**LOC100037475 – Calreticulin in Glycine max**

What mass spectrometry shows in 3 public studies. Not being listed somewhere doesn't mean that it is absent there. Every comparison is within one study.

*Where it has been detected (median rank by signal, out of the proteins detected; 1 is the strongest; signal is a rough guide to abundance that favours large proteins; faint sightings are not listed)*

- tofu [#120 of 1300 (1 study)]
- miso (microbial community with Glycine max) [#480 of 1200 (1 study)]
- tempeh (microbial community with Glycine max) [#520 of 1100 (1 study)]
- leaf [#940 of 1900 (1 study)]
- radicle [#1200 of 3100 (1 study)]